Os02g0202400 (Brittle-1 protein, chloroplast) in Oryza sativa [A0A0P0VG38]

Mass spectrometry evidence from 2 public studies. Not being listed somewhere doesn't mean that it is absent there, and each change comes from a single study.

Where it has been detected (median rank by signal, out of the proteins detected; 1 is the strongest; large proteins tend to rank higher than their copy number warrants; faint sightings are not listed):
- seed; rank 59 of 6000 (1 study)

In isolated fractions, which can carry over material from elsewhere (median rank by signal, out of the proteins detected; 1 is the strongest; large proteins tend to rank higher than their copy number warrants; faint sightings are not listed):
- mature grain, starch granules; rank 16 of 1200 (1 study)

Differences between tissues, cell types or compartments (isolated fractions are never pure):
- Oryza sativa | seed vs leaf | 560-fold higher (n=3)